## Mus musculus Saa4 (Serum amyloid A-4 protein) [P31532]

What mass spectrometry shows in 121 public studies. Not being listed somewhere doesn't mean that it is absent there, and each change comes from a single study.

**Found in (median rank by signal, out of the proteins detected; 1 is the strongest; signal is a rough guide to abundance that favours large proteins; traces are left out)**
- blood plasma; #86 of 440 (19 studies, middle half 70 to 130)
- synovial fluid; #190 of 2000 (1 study)
- ascites; #160 of 1500 (2 studies, 120 to 200)
- blood serum; #98 of 350 (7 studies, 57 to 170)
- afferent mesenteric lymph; #98 of 330 (1 study)
- blood plasma (Mus musculus with Candida albicans); #130 of 450 (1 study)
- efferent mesenteric lymph; #160 of 350 (1 study)
- cecal submucosal edema; #580 of 2100 (1 study)
- bloodstream-form parasites (Trypanosoma brucei brucei with Mus musculus); #1200 of 5300 (1 study)
- pancreatic ductal adenocarcinoma xenograft (Homo sapiens with Mus musculus); #950 of 2800 (1 study)
- cerebrospinal fluid; #860 of 1900 (4 studies, 560 to 1200)
- cecal contents (microbial community with Mus musculus); #980 of 1800 (1 study)
- subcutaneous white adipose tissue; #2000 of 6900 (2 studies, 1900 to 2200)
- heart infarct border zone; #1400 of 2900 (1 study)
- saliva; #1300 of 2200 (1 study)
- visceral adipose tissue; #2500 of 8700 (1 study)
- subcutaneous adipose tissue; #2700 of 8700 (1 study)
- aorta; #1500 of 2500 (2 studies, 880 to 2200)
- epididymal white adipose tissue; #2300 of 5500 (4 studies, 1600 to 3000)
- diaphragm; #2500 of 6100 (1 study)
- quadriceps muscle; #1800 of 3100 (1 study)
- adipose tissue; #2600 of 6500 (1 study)
- right atrium; #2600 of 5500 (2 studies, 2200 to 3000)
- heart; #2300 of 4200 (10 studies, middle half 1800 to 2700)
- heart left ventricle; #2300 of 4200 (1 study)
- brown adipose tissue; #2700 of 5300 (4 studies, 1200 to 3200)
- lung; #2900 of 5700 (8 studies, middle half 1900 to 3500)
- left atrium; #2800 of 5300 (2 studies, 2800 to 2900)
- left ventricle; #2700 of 4800 (2 studies, 2300 to 3100)
- liver; #3500 of 6400 (25 studies, middle half 2900 to 4300)
- spleen; #4300 of 8400 (2 studies, 3500 to 5100)
- right ventricle; #3400 of 5100 (1 study)
- sciatic nerve; #4200 of 7200 (2 studies, 3700 to 4800)
- ovary; #3800 of 5900 (1 study)
- pancreas; #4600 of 7900 (1 study)
- kidney; #4200 of 6300 (6 studies, 2800 to 4900)
- colon; #4600 of 7500 (1 study)
- mammary xenograft tumor (Homo sapiens with Mus musculus); #5800 of 8300 (1 study)
- brain; #6200 of 9400 (1 study)

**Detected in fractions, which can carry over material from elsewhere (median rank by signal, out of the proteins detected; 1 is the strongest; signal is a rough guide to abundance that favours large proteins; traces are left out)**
- blood serum, LDL; #6 of 400 (1 study)
- blood serum, HDL; #13 of 610 (1 study)
- blood serum, chylomicrons; #14 of 320 (1 study)
- blood plasma, extracellular vesicles; #42 of 1700 (2 studies, 17 to 67)
- blood plasma, VLDL; #24 of 170 (1 study)
- blood serum, depleted of abundant proteins; #57 of 760 (4 studies, 40 to 96)
- blood serum, VLDL; #65 of 960 (1 study)

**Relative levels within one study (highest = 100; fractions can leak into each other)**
- liver 100, kidney 90, brain 24
- lung 100, subcutaneous white adipose tissue 53, kidney 50, gonadal adipose tissue 44, down to bone marrow 37

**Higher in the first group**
- LPS (4 h) vs saline, in aorta of C57BL/6J mice: 1.9× (n=3)
- high-fat diet vs regular chow diet, 3 months, in aorta of Ldlr-deficient mice: 2.4× (n=4)
- high-fat diet vs regular chow diet, 6 months, in aorta of Ldlr-deficient mice: 5.1× (n=4)
- high-fat diet vs chow diet, both without exercise, in blood plasma of male C57BL/6J mice: 2× (n=11)
- Candida albicans infection vs naive, in TCRα-deficient mice, in blood plasma of TCRα-deficient mice: 2.4× (n=6)
- yeast infection (72 h) vs naive, in TCRα-knockout mice, in blood plasma of 8-week-old TCRα-knockout mice: 2.4× (n=6)
- 5 days after Trypanosoma brucei brucei infection vs before infection, in haptoglobin-knockout mice, in blood plasma of haptoglobin-knockout mice: 2.2× (n=4)
- 12 days after Trypanosoma brucei brucei infection vs before infection, in control Black mice, in blood plasma of C57BL/6 (Black) mice: 2.5× (n=3)
- 3 Gy X-ray vs 0 Gy, 1 day after irradiation, in serum of mice: 1.6× (n=4)
- malaria-associated ARDS at 7 days post-infection vs uninfected control, in serum of adult male DBA/2 mice: 1.6× (n=4)
- diet-induced obesity (high-fat diet) vs normal chow control, in brown adipose tissue of adult male C57BL/6J mice: 2.5× (n=6)
- treated vs untreated, in distal colon of mice: 5.2× (n=8)
- unilateral ureteral obstruction vs sham operation, in kidney of adult mice: 6.7× (n=5)
- high-fat diet, L-NAME and chronic hypoxia vs standard chow diet, in left ventricle of adult mice: 2.3× (n=5)
- advanced NASH (fibrotic) vs normal, in liver of mice: 1.7× (n=8)
- C26 tumour-bearing cachexia vs PBS control, both vehicle-treated, in liver of adult male CD2F1 mice: 1.8× (n=4)
- fast food-mimicking diet vs low-fat diet, both housed at 22 °C for 24 weeks, in liver of adult female mice: 1.5× (n=6)
- high-fat diet vs low-fat diet, in liver of mice: 1.6× (n=5)
- cerulein-induced acute pancreatitis vs sham, in pancreas of mice: 3.8× (n=6)
- treated vs untreated, in proximal colon of mice: 3× (n=8)
- Pkp2 conditional knockout vs control, in right ventricle of mice: 1.5× (n=5)
- old (20 months) vs young (3 months), in right ventricle of male C57BL/6J mice: 3.3× (n=5)
- high-fat diet, L-NAME and chronic hypoxia vs standard chow diet, in right ventricle of adult mice: 2.6× (n=4)
- imiquimod with vehicle gel vs vehicle gel only, in back skin of adult mice: 2× (n=6)
- corneal abrasion (18 h) vs basal, in Pax6+/- mutant mice, in tears of adult female mice: quantified only in Female mutant abraded (n=5)

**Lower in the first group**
- caloric restriction vs control diet, in blood plasma of UM-HET3 mice: 1.6× (n=26)
- heterozygous Chchd10 mutant knock-in vs wild type, in heart tissue of mice: 2.1× (n=4)
- 30% caloric restriction vs ad libitum feeding, both with vehicle, in kidney of adult male C57Bl6 mice: quantified only in ad libitum (n=5)
- Coasy ASO vs control ASO, both on CDAHFD, in liver of mice: 1.7× (n=6)
- CCl4 vs olive oil control, in liver of male C57BL/6 mice: 1.4× (n=3)
- long-acting glucagon analogue vs vehicle, chow diet, in liver of mice: quantified only in chow vehicle (n=4)

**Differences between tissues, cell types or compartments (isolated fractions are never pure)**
- kidney vs brain, in Mus musculus: 3.8× higher (n=2)
- liver vs brain, in Mus musculus: 4.2× higher (n=2)
- right atrium vs right ventricle, in heart tissue of mice: 2.8× higher (n=3)